Chromatin-associated proteins co-precipitated with EVI1 from human HNT34 acute myeloid leukemia cells

HNT34 is a human acute myeloid leukemia cell line with a chromosome 3q26 rearrangement that drives high expression of EVI1 (MECOM), a zinc-finger transcription factor. This defines a lethal AML subgroup. Cells were cross-linked with formaldehyde and the chromatin was sheared. EVI1 was then immunoprecipitated with an anti-EVI1 antibody (the RIME method) and compared with a non-specific IgG pull-down, to find proteins sitting on or near EVI1-bound chromatin.

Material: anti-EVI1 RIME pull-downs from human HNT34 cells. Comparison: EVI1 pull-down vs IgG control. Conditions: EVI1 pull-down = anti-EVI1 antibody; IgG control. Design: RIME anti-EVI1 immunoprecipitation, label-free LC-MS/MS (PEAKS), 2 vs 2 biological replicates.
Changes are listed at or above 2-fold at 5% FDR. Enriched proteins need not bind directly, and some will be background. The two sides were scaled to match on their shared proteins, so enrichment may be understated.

Of 251 proteins tested, 96 were enriched.

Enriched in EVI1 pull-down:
* RPL5 [P46777] — 32-fold
* RPL18A [Q02543] — 29-fold
* RPL35 [P42766] — 28-fold
* RPL3 [P39023] — 26-fold
* RPL24 [P83731] — 25-fold
* RPS7 [P62081] — 21-fold
* SND1 [Q7KZF4] — 21-fold
* RPL4 [P36578] — 20-fold
* RPL15 [P61313] — 19-fold
* XRCC5 [P13010] — 18-fold
* RPL35A [P18077] — 17-fold
* RPS2 [P15880] — 16-fold
* RPL10 [P27635] — 15-fold
* RPL17-C18orf32 [A0A0A6YYL6] — 15-fold
* RPL13A [P40429] — 15-fold
* NCL [P19338] — 14-fold
* RPL7 [P18124] — 14-fold
* RPL21 [P46778] — 12-fold
* RPL8 [P62917] — 12-fold
* RPL18 [Q07020] — 10-fold
* RPL26 [P61254] — 9.9-fold
* RPL29 [P47914] — 9.3-fold
* RPS3A [P61247] — 9.2-fold
* RPL37A [P61513] — 8.9-fold
* PA2G4 [Q9UQ80] — 8.7-fold
* RPS13 [P62277] — 8.6-fold
* FARSB [Q9NSD9] — 8.2-fold
* RPS8 [Q5JR95] — 8.2-fold
* RPS15A [P62244] — 7.5-fold
* RPL7A [P62424] — 7.4-fold
* RPL6 [Q02878] — 7.3-fold
* RPS6 [P62753] — 7.2-fold
* RPL31 [P62899] — 6.9-fold
* XRCC6 [P12956] — 6.7-fold
* RPS11 [P62280] — 6.3-fold
* RPL10A [P62906] — 6.1-fold
* NPM1 [P06748] — 6-fold
* RPL13 [P26373] — 5.8-fold
* RPS10 [P46783] — 5.7-fold
* RACK1 [P63244] — 5.6-fold
* RPL14 [P50914] — 5.6-fold
* FBL [P22087] — 5.2-fold
* FAU [E9PR30] — 4.7-fold
* LRRC47 [Q8N1G4] — 4.7-fold
* RPS23 [P62266] — 4.6-fold
* RPL9 [D6RAN4] — 4.6-fold
* RPS4X [P62701] — 4.6-fold
* PARP1 [P09874] — 4.3-fold
* RPS26 [P62854] — 4.2-fold
* H3-7 [Q5TEC6] — 4.2-fold
* RPS3 [P23396] — 4.1-fold
* RPL23 [P62829] — 4-fold
* RPS18 [P62269] — 3.3-fold
* DPYSL2 [A0A1C7CYX9] — 2.9-fold
* EIF5A [I3L397] — 2.9-fold
* MYL12B [O14950] — 2.4-fold
* H2AC20 [Q16777] — 2.3-fold
* H2AZ2 [Q71UI9] — 2.2-fold
* RPS20 [P60866] — 2.1-fold

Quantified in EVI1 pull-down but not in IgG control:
* SERBP1 [Q8NC51] — 2/2 replicates
* RPS15 [K7EQJ5] — 2/2 replicates
* RPS17 [P08708] — 2/2 replicates
* RSL1D1 [O76021] — 2/2 replicates
* CENPV [Q7Z7K6] — 2/2 replicates
* MTDH [Q86UE4] — 2/2 replicates
* EIF3C [Q99613] — 2/2 replicates
* RPL30 [E5RI99] — 2/2 replicates
* FKBP3 [Q00688] — 2/2 replicates
* SRP72 [O76094] — 2/2 replicates
* APEX1 [P27695] — 2/2 replicates
* NAT10 [Q9H0A0] — 2/2 replicates
* EEF1A2 [Q05639] — 2/2 replicates
* DDX21 [Q9NR30] — 2/2 replicates
* DDX1 [Q92499] — 2/2 replicates
* NACA [E9PAV3] — 2/2 replicates
* HMGN2 [P05204] — 2/2 replicates
* IFI16 [Q16666] — 2/2 replicates
* G3BP1 [Q13283] — 2/2 replicates
* ILF3 [Q12906] — 2/2 replicates
* NOP58 [Q9Y2X3] — 2/2 replicates
* NOP56 [O00567] — 2/2 replicates
* ESYT2 [A0FGR8] — 2/2 replicates
* FXR1 [P51114] — 2/2 replicates
* ESYT1 [Q9BSJ8] — 2/2 replicates
* FARSA [Q9Y285] — 2/2 replicates
* TOP1 [P11387] — 2/2 replicates
* OLA1 [Q9NTK5] — 2/2 replicates
* PRKCB [P05771] — 2/2 replicates
* USP10 [Q14694] — 2/2 replicates
* ABCF1 [Q8NE71] — 2/2 replicates
* RPL36A-HNRNPH2 [H7BZ11] — 2/2 replicates
* RPL36A [H0Y5B4] — 2/2 replicates
* HDLBP [A0A024R4E5] — 2/2 replicates
* MECOM [E7EUL6] — 2/2 replicates
* EIF2AK2 [P19525] — 2/2 replicates
* RPS21 [Q8WVC2] — 2/2 replicates

MECOM itself was detected only in the EVI1 pull-down, which confirms capture of the bait. The enriched set is dominated by ribosomal proteins and nucleolar factors such as nucleolin, NOP58 and RSL1D1, alongside PA2G4, SND1 and the DNA-repair protein XRCC5. Abundant ribosomal and RNA-binding proteins are frequent carry-over in cross-linked immunoprecipitations, so their enrichment may not reflect direct binding to EVI1.